**LOC100802143 (T-complex protein 1 subunit gamma), Glycine max**

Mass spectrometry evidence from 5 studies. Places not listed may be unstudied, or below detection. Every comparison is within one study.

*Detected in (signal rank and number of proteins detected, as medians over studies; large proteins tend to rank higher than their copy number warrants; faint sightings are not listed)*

- alternative protein food: no. 500 of 4300 (1 study)
- radicle: no. 800 of 3100 (1 study)
- leaf: no. 1500 of 7200 (1 study)
- root: no. 2100 of 5500 (1 study)
- seed: no. 2100 of 3500 (1 study)